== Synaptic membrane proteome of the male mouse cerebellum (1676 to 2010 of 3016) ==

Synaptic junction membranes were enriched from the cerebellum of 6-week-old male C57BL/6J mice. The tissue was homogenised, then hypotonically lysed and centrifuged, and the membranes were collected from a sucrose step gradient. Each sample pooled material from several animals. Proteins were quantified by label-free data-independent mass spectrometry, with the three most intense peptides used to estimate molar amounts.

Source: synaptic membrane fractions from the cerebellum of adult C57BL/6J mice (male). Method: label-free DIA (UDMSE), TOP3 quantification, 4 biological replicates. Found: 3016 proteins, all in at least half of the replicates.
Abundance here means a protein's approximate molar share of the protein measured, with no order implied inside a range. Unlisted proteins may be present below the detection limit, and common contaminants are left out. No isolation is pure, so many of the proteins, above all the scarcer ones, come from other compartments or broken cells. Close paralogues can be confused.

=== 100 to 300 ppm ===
• Actr10 – Actin-related protein 10 [known location: cytoplasm and cytoskeleton]
• Adsl – Adenylosuccinate lyase
• Adss1 – Adenylosuccinate synthetase isozyme 1 [known location: cytoplasm and membrane]
• Agap1 – Arf-GAP with GTPase, ANK repeat and PH domain-containing protein 1 [known location: cytoplasm]
• Agap3 – Arf-GAP with GTPase, ANK repeat and PH domain-containing protein 3 [known location: cytoplasm]
• Agfg1 – Arf-GAP domain and FG repeat-containing protein 1 [known location: nucleus and cytoplasmic vesicle]
• Agpat5 – 1-acyl-sn-glycerol-3-phosphate acyltransferase epsilon [known location: endoplasmic reticulum and nucleus]
• Akap13 – A-kinase anchor protein 13 [known location: cytoplasm and cytosol]
• Aldob – Fructose-bisphosphate aldolase B [known location: cytoplasm and cytosol]
• Anxa7 – Annexin A7
• Ap3m2 – AP-3 complex subunit mu-2 [known location: Golgi and cytoplasmic vesicle membrane]
• Apoa1 – Apolipoprotein A-I [known location: secreted]
• Apoo – MICOS complex subunit Mic26 [known location: mitochondrion and endoplasmic reticulum]
• Arhgap44 – Rho GTPase-activating protein 44 [known location: cell projection and dendritic spine]
• Armc10 – Armadillo repeat-containing protein 10 [known location: endoplasmic reticulum and mitochondrion]
• Arpc5l – Actin-related protein 2/3 complex subunit 5-like protein [known location: cytoplasm and cytoskeleton]
• Atcay – Caytaxin [known location: cell projection and axon]
• Atp13a1 – Endoplasmic reticulum transmembrane helix translocase [known location: endoplasmic reticulum]
• Atp1a4 – Sodium/potassium-transporting ATPase subunit alpha-4 [known location: cell membrane]
• Atp9a – Probable phospholipid-transporting ATPase IIA [known location: early endosome membrane and recycling endosome membrane]
• Bltp1 – Bridge-like lipid transfer protein family member 1 [known location: cell membrane and endoplasmic reticulum]
• Bltp2 – Bridge-like lipid transfer protein family member 2 [known location: cell membrane and endoplasmic reticulum]
• Cab39 – Calcium-binding protein 39 [known location: cytoplasm]
• Cacna1e – Voltage-dependent R-type calcium channel subunit alpha-1E [known location: membrane]
• Camkv – CaM kinase-like vesicle-associated protein [known location: cell membrane and cytoplasmic vesicle membrane]
• Capns1 – Calpain small subunit 1 [known location: cytoplasm and cell membrane]
• Card11 – Caspase recruitment domain-containing protein 11 [known location: cytoplasm and membrane raft]
• Cbx3 – Chromobox protein homolog 3 [known location: nucleus]
• Ccar2 – Cell cycle and apoptosis regulator protein 2 [known location: nucleus and cytoplasm]
• Ccdc127 – Coiled-coil domain-containing protein 127
• Ccdc136 – Coiled-coil domain-containing protein 136 [known location: cytoplasmic vesicle and secretory vesicle]
• Ccdc88c – Protein Daple [known location: cytoplasm and cell junction]
• Cd9 – CD9 antigen [known location: cell membrane and membrane]
• Cdc42ep1 – Cdc42 effector protein 1 [known location: endomembrane system and cytoplasm]
• Chp1 – Calcineurin B homologous protein 1 [known location: nucleus and cytoplasm]
• Clvs2 – Clavesin-2 [known location: Golgi and early endosome membrane]
• Coa3 – Cytochrome c oxidase assembly factor 3 homolog, mitochondrial [known location: mitochondrion]
• Copb1 – Coatomer subunit beta [known location: cytoplasm and Golgi]
• Cplane1 – Ciliogenesis and planar polarity effector 1 [known location: membrane and cell projection]
• Crat – Carnitine O-acetyltransferase [known location: endoplasmic reticulum and peroxisome]
• Dclk2 – Serine/threonine-protein kinase DCLK2 [known location: cytoplasm and cytoskeleton]
• Dek – Protein DEK [known location: nucleus]
• Dnajb1 – DnaJ homolog subfamily B member 1 [known location: cytoplasm and nucleus]
• Dnajb4 – DnaJ homolog subfamily B member 4 [known location: cytoplasm and cell membrane]
• Dock8 – Dedicator of cytokinesis protein 8 [known location: cytoplasm and cell membrane]
• Dop1a – Protein DOP1A [known location: Golgi]
• Dop1b – Protein DOP1B [known location: early endosome membrane and Golgi]
• Eif4a3 – Eukaryotic initiation factor 4A-III [known location: nucleus and cytoplasm]
• Eif4b – Eukaryotic translation initiation factor 4B
• Emb – Embigin [known location: cell membrane and synapse]
• Enah – Protein enabled homolog [known location: cytoplasm and cytoskeleton]
• Ep400 – E1A-binding protein p400 [known location: nucleus]
• Epb41l2 – Band 4.1-like protein 2 [known location: cytoplasm and cytoskeleton]
• Epn2 – Epsin-2 [known location: cytoplasm]
• Eps8l2 – Epidermal growth factor receptor kinase substrate 8-like protein 2 [known location: cytoplasm and cell projection]
• Ewsr1 – RNA-binding protein EWS [known location: nucleus and cytoplasm]
• Exoc3 – Exocyst complex component 3 [known location: cytoplasm and perinuclear region]
• Exoc4 – Exocyst complex component 4 [known location: midbody and midbody ring]
• Fahd1 – Oxaloacetate tautomerase FAHD1, mitochondrial [known location: mitochondrion and cytoplasm]
• Fhl2 – Four and a half LIM domains protein 2 [known location: cytoplasm and nucleus]
• Fkbp4 – Peptidyl-prolyl cis-trans isomerase FKBP4 [known location: cytoplasm and cytosol]
• Gripap1 – GRIP1-associated protein 1 [known location: early endosome membrane and recycling endosome membrane]
• Gstm5 – Glutathione S-transferase Mu 5 [known location: cytoplasm]
• Gtf2i – General transcription factor II-I [known location: cytoplasm and nucleus]
• Helz – Probable helicase with zinc finger domain [known location: nucleus]
• Hgs – Hepatocyte growth factor-regulated tyrosine kinase substrate [known location: cytoplasm and early endosome membrane]
• Hkdc1 – Hexokinase HKDC1 [known location: cytoplasm and mitochondrion]
• Hprt1 – Hypoxanthine-guanine phosphoribosyltransferase [known location: cytoplasm]
• Hsbp1 – Heat shock factor-binding protein 1 [known location: nucleus]
• Hsdl2 – Hydroxysteroid dehydrogenase-like protein 2 [known location: peroxisome and mitochondrion]
• Inpp1 – Inositol polyphosphate 1-phosphatase
• Isca2 – Iron-sulfur cluster assembly 2 homolog, mitochondrial [known location: mitochondrion]
• Itgam – Integrin alpha-M [known location: cell membrane and membrane raft]
• Jam2 – Junctional adhesion molecule B [known location: cell membrane and cell junction]
• Kcnc1 – Voltage-gated potassium channel KCNC1 [known location: cell membrane and cell projection]
• Klc2 – Kinesin light chain 2 [known location: cytoplasm and cytoskeleton]
• Lama1 – Laminin subunit alpha-1 [known location: secreted and extracellular space]
• Lrrk2 – Leucine-rich repeat serine/threonine-protein kinase 2 [known location: cytoplasmic vesicle and perikaryon]
• Lta4h – Leukotriene A-4 hydrolase [known location: cytoplasm]
• Ly6h – Lymphocyte antigen 6H [known location: cell membrane]
• Magi2 – Membrane-associated guanylate kinase, WW and PDZ domain-containing protein 2 [known location: cytoplasm and late endosome]
• Map2k4 – Dual specificity mitogen-activated protein kinase kinase 4 [known location: cytoplasm and nucleus]
• Map7d1 – MAP7 domain-containing protein 1 [known location: cytoplasm and cytoskeleton]
• Mapk8ip3 – C-Jun-amino-terminal kinase-interacting protein 3 [known location: cytoplasm and Golgi]
• Mgll – Monoglyceride lipase [known location: cytoplasm and cytosol]
• Mia2 – Melanoma inhibitory activity protein 2 [known location: endoplasmic reticulum]
• Mlf2 – Myeloid leukemia factor 2 [known location: cytoplasm and nucleus]
• Mpc2 – Mitochondrial pyruvate carrier 2 [known location: mitochondrion]
• Mrpl12 – Large ribosomal subunit protein bL12m [known location: mitochondrion]
• Mtor – Serine/threonine-protein kinase mTOR [known location: lysosome and endoplasmic reticulum]
• Myo9a – Unconventional myosin-IXa [known location: membrane and cytoplasm]
• Nampt – Nicotinamide phosphoribosyltransferase [known location: nucleus and cytoplasm]
• Ndrg4 – Protein NDRG4 [known location: cytoplasm and cytosol]
• Ndufa12 – NADH dehydrogenase [ubiquinone] 1 alpha subcomplex subunit 12 [known location: mitochondrion]
• Nfix – Nuclear factor 1 X-type [known location: nucleus]
• Nme2 – Nucleoside diphosphate kinase B [known location: cytoplasm and cell projection]
• Nras – GTPase NRas [known location: cell membrane and Golgi]
• Nwd1 – NACHT domain- and WD repeat-containing protein 1 [known location: cytoplasm and cytosol]
• Ofd1 – Centriole and centriolar satellite protein OFD1 [known location: cytoplasm and cytoskeleton]
• Pag1 – Phosphoprotein associated with glycosphingolipid-enriched microdomains 1 [known location: cell membrane]
• Pck2 – Phosphoenolpyruvate carboxykinase [GTP], mitochondrial [known location: mitochondrion]
• Pcyox1l – Prenylcysteine oxidase 1-like [known location: secreted]
• Pdlim5 – PDZ and LIM domain protein 5 [known location: postsynaptic density and presynapse]
• Pgls – 6-phosphogluconolactonase [known location: cytoplasm]
• Pik3r1 – Phosphatidylinositol 3-kinase regulatory subunit alpha
• Pin1 – Peptidyl-prolyl cis-trans isomerase NIMA-interacting 1 [known location: nucleus and cytoplasm]
• Pip4k2a – Phosphatidylinositol 5-phosphate 4-kinase type-2 alpha [known location: cell membrane and nucleus]
• Plxna1 – Plexin-A1 [known location: cell membrane]
• Pmpca – Mitochondrial-processing peptidase subunit alpha [known location: mitochondrion]
• Ppa1 – Inorganic pyrophosphatase [known location: cytoplasm]
• Ppm1h – Protein phosphatase 1H [known location: nucleus and cytoplasm]
• Ppp2r2b – Serine/threonine-protein phosphatase 2A 55 kDa regulatory subunit B beta isoform [known location: cytoplasm and cytoskeleton]
• Preb – Guanine nucleotide-exchange factor SEC12 [known location: endoplasmic reticulum and nucleus]
• Prps1 – Ribose-phosphate pyrophosphokinase 1
• Prune1 – Exopolyphosphatase PRUNE1 [known location: cytoplasm and nucleus]
• Psma7 – Proteasome subunit alpha type-7 [known location: cytoplasm and nucleus]
• Psmb4 – Proteasome subunit beta type-4 [known location: cytoplasm and nucleus]
• Ptcd3 – Small ribosomal subunit protein mS39 [known location: mitochondrion]
• Pygm – Glycogen phosphorylase, muscle form
• Rab39b – Ras-related protein Rab-39B [known location: cell membrane and cytoplasmic vesicle membrane]
• Reep5 – Receptor expression-enhancing protein 5 [known location: endoplasmic reticulum and sarcoplasmic reticulum membrane]
• Relch – RAB11-binding protein RELCH [known location: recycling endosome and Golgi]
• Rhoc – Rho-related GTP-binding protein RhoC [known location: cell membrane and cleavage furrow]
• Rpl18a – Large ribosomal subunit protein eL20 [known location: cytoplasm]
• Rps15a – Small ribosomal subunit protein uS8 [known location: cytoplasm and nucleus]
• Rps27 – Small ribosomal subunit protein eS27 [known location: cytoplasm and nucleus]
• Rps27l – Small ribosomal subunit protein eS27-like
• Rps28 – Small ribosomal subunit protein eS28 [known location: cytoplasm and cytosol]
• Rps5 – Small ribosomal subunit protein uS7 [known location: cytoplasm and nucleus]
• Rpsa – Small ribosomal subunit protein uS2 [known location: cell membrane and cytoplasm]
• S100a1 – Protein S100-A1 [known location: cytoplasm and sarcoplasmic reticulum]
• Safb – Scaffold attachment factor B1 [known location: nucleus]
• Scp2 – Sterol carrier protein 2 [known location: cytoplasm and peroxisome]
• Sdhc – Succinate dehydrogenase cytochrome b560 subunit, mitochondrial [known location: mitochondrion]
• Sephs1 – Selenide, water dikinase 1 [known location: cell membrane and nucleus]
• Serpinh1 – Serpin H1 [known location: endoplasmic reticulum]
• Sez6l – Seizure 6-like protein [known location: cell membrane and endoplasmic reticulum]
• Slc6a11 – Sodium- and chloride-dependent GABA transporter 3 [known location: cell membrane]
• Slk – STE20-like serine/threonine-protein kinase [known location: cytoplasm]
• Smap1 – Stromal membrane-associated protein 1 [known location: cell membrane]
• Smarca5 – SWI/SNF-related matrix-associated actin-dependent regulator of chromatin subfamily A member 5 [known location: nucleus and chromosome]
• Smc3 – Structural maintenance of chromosomes protein 3 [known location: nucleus and chromosome]
• Sms – Spermine synthase
• Snap23 – Synaptosomal-associated protein 23 [known location: cell membrane and synapse]
• Snrnp200 – U5 small nuclear ribonucleoprotein 200 kDa helicase [known location: nucleus]
• Snrpf – Small nuclear ribonucleoprotein F [known location: cytoplasm and cytosol]
• Snx6 – Sorting nexin-6 [known location: early endosome membrane and cytoplasmic vesicle]
• Srrm2 – Serine/arginine repetitive matrix protein 2 [known location: nucleus]
• Srsf3 – Serine/arginine-rich splicing factor 3 [known location: nucleus and cytoplasm]
• Stam – Signal transducing adapter molecule 1 [known location: cytoplasm and early endosome membrane]
• Strn – Striatin [known location: cytoplasm and membrane]
• Stub1 – E3 ubiquitin-protein ligase CHIP [known location: cytoplasm and nucleus]
• Syn3 – Synapsin-3 [known location: cytoplasmic vesicle and secretory vesicle]
• Synm – Synemin [known location: cytoplasm and cytoskeleton]
• Syp – Synaptophysin [known location: cytoplasmic vesicle and secretory vesicle]
• Szt2 – KICSTOR complex protein SZT2 [known location: lysosome and peroxisome]
• Tcerg1 – Transcription elongation regulator 1 [known location: nucleus]
• Tm9sf2 – Transmembrane 9 superfamily member 2 [known location: endosome membrane and Golgi]
• Tmed9 – Transmembrane emp24 domain-containing protein 9 [known location: endoplasmic reticulum and Golgi]
• Tnrc18 – Trinucleotide repeat-containing gene 18 protein
• Tomm40l – Mitochondrial import receptor subunit TOM40B [known location: mitochondrion]
• Tomm5 – Mitochondrial import receptor subunit TOM5 homolog [known location: mitochondrion]
• Tpd52l2 – Tumor protein D54
• Trim46 – Tripartite motif-containing protein 46 [known location: cell projection and axon]
• Trpm6 – Transient receptor potential cation channel subfamily M member 6 [known location: cell membrane and apical cell membrane]
• Tubb6 – Tubulin beta-6 chain [known location: cytoplasm and cytoskeleton]
• Txnrd2 – Thioredoxin reductase 2, mitochondrial [known location: mitochondrion]
• U2af2 – Splicing factor U2AF 65 kDa subunit [known location: nucleus]
• Ubtf – Nucleolar transcription factor 1 [known location: nucleus and nucleolus]
• Uqcc2 – Ubiquinol-cytochrome c reductase complex assembly factor 2 [known location: mitochondrion]
• Vps13b – Intermembrane lipid transfer protein VPS13B [known location: recycling endosome membrane and cytoplasmic vesicle]
• Vps45 – Vacuolar protein sorting-associated protein 45 [known location: Golgi and endosome membrane]
• Vps52 – Vacuolar protein sorting-associated protein 52 homolog [known location: Golgi and endosome membrane]
• Wdr47 – WD repeat-containing protein 47 [known location: cytoplasm and cytoskeleton]

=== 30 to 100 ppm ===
• Acsf2 – Medium-chain acyl-CoA ligase ACSF2, mitochondrial [known location: mitochondrion]
• Actn2 – Alpha-actinin-2 [known location: cytoplasm and myofibril]
• Adgrl2 – Adhesion G protein-coupled receptor L2 [known location: postsynaptic cell membrane]
• Agap2 – Arf-GAP with GTPase, ANK repeat and PH domain-containing protein 2 [known location: cytoplasm and nucleus]
• Ahsa1 – Activator of 90 kDa heat shock protein ATPase homolog 1 [known location: cytoplasm and cytosol]
• Aldh1b1 – Aldehyde dehydrogenase X, mitochondrial [known location: mitochondrion]
• Aplp2 – Amyloid beta precursor like protein 2 [known location: cell membrane and nucleus]
• Appl1 – DCC-interacting protein 13-alpha [known location: early endosome membrane and nucleus]
• Arhgap32 – Rho GTPase-activating protein 32 [known location: postsynaptic density and cell projection]
• Atic – Bifunctional purine biosynthesis protein ATIC [known location: cytoplasm and cytosol]
• Atm – Serine-protein kinase ATM [known location: nucleus and cytoplasmic vesicle]
• Atp2c1 – Calcium-transporting ATPase type 2C member 1 [known location: Golgi]
• Bag6 – Large proline-rich protein BAG6 [known location: cytoplasm and cytosol]
• Bcat1 – Branched-chain-amino-acid aminotransferase, cytosolic [known location: cytoplasm]
• Cacybp – Calcyclin-binding protein [known location: nucleus and cytoplasm]
• Cdc42bpb – Serine/threonine-protein kinase MRCK beta [known location: cytoplasm and cell membrane]
• Chd2 – Chromodomain-helicase-DNA-binding protein 2 [known location: nucleus]
• Chd4 – Chromodomain-helicase-DNA-binding protein 4 [known location: nucleus and cytoplasm]
• Cisd2 – CDGSH iron-sulfur domain-containing protein 2 [known location: endoplasmic reticulum and mitochondrion]
• Clstn1 – Calsyntenin-1 [known location: postsynaptic cell membrane and endoplasmic reticulum]
• Copa – Coatomer subunit alpha [known location: cytoplasm and Golgi]
• Copb2 – Coatomer subunit beta' [known location: cytoplasm and cytosol]
• Cops7a – COP9 signalosome complex subunit 7a [known location: cytoplasm and nucleus]
• Cops8 – COP9 signalosome complex subunit 8 [known location: cytoplasm and nucleus]
• Cpm – Carboxypeptidase M [known location: cell membrane]
• Cpox – Oxygen-dependent coproporphyrinogen-III oxidase, mitochondrial [known location: mitochondrion]
• Cpt1c – Palmitoyl thioesterase CPT1C [known location: synapse and cell projection]
• Creld1 – Protein disulfide isomerase Creld1 [known location: membrane]
• Cryzl2 – Quinone oxidoreductase-like protein 2
• Cttnbp2 – Cortactin-binding protein 2 [known location: cytoplasm and cell cortex]
• D1Pas1 – Putative ATP-dependent RNA helicase Pl10
• Dbt – Lipoamide acyltransferase component of branched-chain alpha-keto acid dehydrogenase complex, mitochondrial [known location: mitochondrion]
• Dcakd – Dephospho-CoA kinase domain-containing protein
• Ddx3x – ATP-dependent RNA helicase DDX3X [known location: cell membrane and nucleus]
• Dhodh – Dihydroorotate dehydrogenase (quinone), mitochondrial [known location: mitochondrion]
• Dock3 – Dedicator of cytokinesis protein 3 [known location: cytoplasm]
• Dock4 – Dedicator of cytokinesis protein 4 [known location: cell membrane and cytoplasm]
• Ech1 – Delta(3,5)-Delta(2,4)-dienoyl-CoA isomerase, mitochondrial [known location: mitochondrion and peroxisome]
• Eif2s1 – Eukaryotic translation initiation factor 2 subunit 1 [known location: cytoplasm and stress granule]
• Eif2s3x – Eukaryotic translation initiation factor 2 subunit 3, X-linked [known location: cytoplasm and cytosol]
• Eif5 – Eukaryotic translation initiation factor 5 [known location: cytoplasm]
• Eif6 – Eukaryotic translation initiation factor 6 [known location: cytoplasm and nucleus]
• Emc1 – ER membrane protein complex subunit 1 [known location: endoplasmic reticulum]
• Ephx1 – Epoxide hydrolase 1 [known location: microsome membrane and endoplasmic reticulum]
• Eppk1 – Epiplakin [known location: cytoplasm and cytoskeleton]
• Eps15 – Epidermal growth factor receptor substrate 15 [known location: cytoplasm and cell membrane]
• Eps8 – Epidermal growth factor receptor kinase substrate 8 [known location: cytoplasm and cell cortex]
• Ergic1 – Endoplasmic reticulum-Golgi intermediate compartment protein 1 [known location: endoplasmic reticulum and Golgi]
• Esd – S-formylglutathione hydrolase [known location: cytoplasm and cytoplasmic vesicle]
• Evpl – Envoplakin [known location: cell junction and desmosome]
• Exoc1 – Exocyst complex component 1 [known location: midbody and midbody ring]
• Fat3 – Protocadherin Fat 3 [known location: membrane]
• Fech – Ferrochelatase, mitochondrial [known location: mitochondrion]
• Frrs1l – DOMON domain-containing protein FRRS1L [known location: cell membrane and synapse]
• Glo1 – Lactoylglutathione lyase
• Gmps – GMP synthase [glutamine-hydrolyzing] [known location: cytoplasm and cytosol]
• Grik2 – Glutamate receptor ionotropic, kainate 2 [known location: cell membrane and postsynaptic cell membrane]
• Grk2 – Beta-adrenergic receptor kinase 1 [known location: cytoplasm and cell membrane]
• Grn – Progranulin [known location: secreted and lysosome]
• Hapln4 – Hyaluronan and proteoglycan link protein 4 [known location: secreted and extracellular space]
• Hdlbp – Vigilin [known location: cytoplasm and nucleus]
• Hint2 – Adenosine 5'-monophosphoramidase HINT2 [known location: mitochondrion]
• Homer1 – Homer protein homolog 1 [known location: cytoplasm and postsynaptic density]
• Hsd17b11 – Estradiol 17-beta-dehydrogenase 11 [known location: endoplasmic reticulum and lipid droplet]
• Hspa1a – Heat shock 70 kDa protein 1A [known location: cytoplasm and nucleus]
• Htt – Huntingtin [known location: cytoplasm and nucleus]
• Itm2c – Integral membrane protein 2C [known location: lysosome and cell membrane]
• Kcnd3 – A-type voltage-gated potassium channel KCND3 [known location: cell membrane and sarcolemma]
• Khsrp – Far upstream element-binding protein 2 [known location: nucleus and cytoplasm]
• Kiaa0513 – Uncharacterized protein KIAA0513
• Kif1a – Kinesin-like protein KIF1A [known location: cytoplasm and cytoskeleton]
• Kifap3 – Kinesin-associated protein 3
• Lamc1 – Laminin subunit gamma-1 [known location: secreted and extracellular space]
• Lamtor1 – Ragulator complex protein LAMTOR1 [known location: lysosome and late endosome membrane]
• Letmd1 – LETM1 domain-containing protein 1 [known location: mitochondrion and nucleus]
• Lgi2 – Leucine-rich repeat LGI family member 2 [known location: secreted]
• Lman2 – Vesicular integral-membrane protein VIP36 [known location: Golgi]
• Lrrc47 – Leucine-rich repeat-containing protein 47
• Lsm8 – U6 snRNA-associated Sm-like protein LSm8 [known location: nucleus]
• Luzp1 – Leucine zipper protein 1 [known location: cytoplasm and cytoskeleton]
• Map7d2 – MAP7 domain-containing protein 2 [known location: cytoplasm and cytoskeleton]
• Mark2 – Serine/threonine-protein kinase MARK2 [known location: cell membrane and lateral cell membrane]
• Mlec – Malectin [known location: endoplasmic reticulum]
• Mras – Ras-related protein M-Ras [known location: cell membrane]
• Myadm – Myeloid-associated differentiation marker [known location: membrane]
• Mylk – Myosin light chain kinase, smooth muscle [known location: cytoplasm and cell projection]
• Myo15a – Unconventional myosin-XV [known location: cell projection and stereocilium]
• Naca – Nascent polypeptide-associated complex subunit alpha, muscle-specific form [known location: cytoplasm and nucleus]
• Naip5 – Baculoviral IAP repeat-containing protein 1e
• Nbea – Neurobeachin [known location: membrane and endomembrane system]
• Ncan – Neurocan core protein [known location: secreted]
• Ncln – BOS complex subunit NCLN [known location: endoplasmic reticulum]
• Ndufs4 – NADH dehydrogenase [ubiquinone] iron-sulfur protein 4, mitochondrial [known location: mitochondrion]
• Nrn1 – Neuritin [known location: cell membrane and synapse]
• Nsd1 – Histone-lysine N-methyltransferase, H3 lysine-36 specific [known location: nucleus and chromosome]
• Osbpl8 – Oxysterol-binding protein-related protein 8 [known location: endoplasmic reticulum and nucleus]
• Pacsin3 – Protein kinase C and casein kinase II substrate protein 3 [known location: cytoplasm and cell membrane]
• Pde4d – 3',5'-cyclic-AMP phosphodiesterase 4D [known location: cytoplasm and membrane]
• Pde4dip – Myomegalin [known location: cytoplasm and cytoskeleton]
• Pdk3 – [Pyruvate dehydrogenase (acetyl-transferring)] kinase isozyme 3, mitochondrial [known location: mitochondrion]
• Pdxp – Chronophin [known location: cytoplasm and cytosol]
• Pgd – 6-phosphogluconate dehydrogenase, decarboxylating [known location: cytoplasm]
• Phf24 – PHD finger protein 24
• Plch2 – 1-phosphatidylinositol 4,5-bisphosphate phosphodiesterase eta-2 [known location: cytoplasm and cell membrane]
• Pls3 – Plastin-3 [known location: cytoplasm]
• Polq – DNA polymerase theta [known location: nucleus and chromosome]
• Ppp1r12a – Protein phosphatase 1 regulatory subunit 12A [known location: cytoplasm and cytoskeleton]
• Ppp2cb – Serine/threonine-protein phosphatase 2A catalytic subunit beta isoform [known location: cytoplasm and nucleus]
• Ppp2r2c – Serine/threonine-protein phosphatase 2A 55 kDa regulatory subunit B gamma isoform
• Prdx4 – Peroxiredoxin-4 [known location: cytoplasm and endoplasmic reticulum]
• Prodh – Proline dehydrogenase 1, mitochondrial [known location: mitochondrion]
• Prpf8 – Pre-mRNA-processing-splicing factor 8 [known location: nucleus]
• Prrt1 – Proline-rich transmembrane protein 1 [known location: cell membrane and synapse]
• Psmc3 – 26S proteasome regulatory subunit 6A [known location: cytoplasm and nucleus]
• Psmd1 – 26S proteasome non-ATPase regulatory subunit 1
• Psmd5 – 26S proteasome non-ATPase regulatory subunit 5
• Ptpn2 – Tyrosine-protein phosphatase non-receptor type 2 [known location: endoplasmic reticulum and nucleus]
• Ptprd – Receptor-type tyrosine-protein phosphatase delta [known location: membrane]
• Ptrh2 – Peptidyl-tRNA hydrolase 2, mitochondrial [known location: mitochondrion]
• Pycr2 – Pyrroline-5-carboxylate reductase 2 [known location: cytoplasm and mitochondrion]
• Rapgef2 – Rap guanine nucleotide exchange factor 2 [known location: cytoplasm and perinuclear region]
• Rbm14 – RNA-binding protein 14 [known location: nucleus and nucleolus]
• Rell2 – RELT-like protein 2 [known location: cell membrane]
• Rpl35a – Large ribosomal subunit protein eL33 [known location: cytoplasm]
• Rplp1 – Large ribosomal subunit protein P1
• Rps6ka5 – Ribosomal protein S6 kinase alpha-5 [known location: nucleus]
• Ruvbl1 – RuvB-like 1 [known location: nucleus and nucleoplasm]
• Ruvbl2 – RuvB-like 2 [known location: nucleus and nucleoplasm]
• Sclt1 – Sodium channel and clathrin linker 1 [known location: cytoplasm and cytoskeleton]
• Sdcbp – Syntenin-1 [known location: cell junction and focal adhesion]
• Sgpl1 – Sphingosine-1-phosphate lyase 1 [known location: endoplasmic reticulum]
• Slc27a4 – Long-chain fatty acid transport protein 4 [known location: endoplasmic reticulum]
• Slc44a1 – Choline transporter-like protein 1 [known location: cell membrane and mitochondrion]
• Slc9a7 – Sodium/hydrogen exchanger 7 [known location: Golgi and recycling endosome membrane]
• Snx2 – Sorting nexin-2 [known location: early endosome membrane and cell projection]
• Sparc – SPARC [known location: secreted and extracellular space]
• Speg – Striated muscle-specific serine/threonine-protein kinase [known location: nucleus]
• Spock2 – Testican-2 [known location: secreted and extracellular space]
• Surf1 – Surfeit locus protein 1 [known location: mitochondrion]
• Sv2c – Synaptic vesicle glycoprotein 2C [known location: cytoplasmic vesicle and secretory vesicle]
• Tbc1d10b – TBC1 domain family member 10B [known location: cytoplasm]
• Them6 – Protein THEM6 [known location: secreted]
• Timm10 – Mitochondrial import inner membrane translocase subunit Tim10 [known location: mitochondrion]
• Tln1 – Talin-1 [known location: cell projection and ruffle membrane]
• Tmem143 – Transmembrane protein 143 [known location: membrane]
• Tmem33 – Transmembrane protein 33 [known location: endoplasmic reticulum and melanosome]
• Tmx1 – Thioredoxin-related transmembrane protein 1 [known location: endoplasmic reticulum and mitochondrion]
• Tomm7 – Mitochondrial import receptor subunit TOM7 homolog [known location: mitochondrion]
• Top1 – DNA topoisomerase 1 [known location: nucleus and nucleolus]
• Trpv2 – Transient receptor potential cation channel subfamily V member 2 [known location: cell membrane and cytoplasm]
• Ttc19 – Tetratricopeptide repeat protein 19, mitochondrial [known location: mitochondrion]
• Txnl1 – Thioredoxin-like protein 1 [known location: cytoplasm and nucleus]
• Ubap2l – Ubiquitin-associated protein 2-like [known location: nucleus and chromosome]
• Ubr4 – E3 ubiquitin-protein ligase UBR4 [known location: cytoplasm and cytoskeleton]
• Ubxn6 – UBX domain-containing protein 6 [known location: cytoplasm and cytosol]
• Ush2A – Usherin [known location: cell projection and stereocilium membrane]
• Usp34 – Ubiquitin carboxyl-terminal hydrolase 34
• Usp9x – Ubiquitin carboxyl-terminal hydrolase 9X [known location: cytoplasm and cytosol]
• Vcpip1 – Deubiquitinating protein VCPIP1 [known location: nucleus and cytoplasm]
• Vps13a – Intermembrane lipid transfer protein VPS13A [known location: mitochondrion and endoplasmic reticulum]
• Wdr81 – WD repeat-containing protein 81 [known location: early endosome membrane and late endosome membrane]